TMSB10 (Thymosin beta-10) in Bos taurus

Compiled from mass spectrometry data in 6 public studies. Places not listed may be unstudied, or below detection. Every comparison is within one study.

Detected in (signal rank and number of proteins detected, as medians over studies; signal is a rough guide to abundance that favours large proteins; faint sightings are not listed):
- corpus luteum — rank 82 of 1700 (1 study)
- oocytes — rank 200 of 700 (2 studies, 50 to 340)
- endometrial epithelial cells — rank 360 of 1700 (1 study)
- cerebral cortex — rank 850 of 1200 (1 study)
- myoblasts — rank 1800 of 4800 (1 study)

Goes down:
- pregnancy month 1-2 vs estrous cycle day 8-12, in corpus luteum of German Fleckvieh dairy cows: 2.2× (n=8)
- pregnancy month >7 vs month 1-2, in corpus luteum of German Fleckvieh dairy cows: 2.1× (n=8)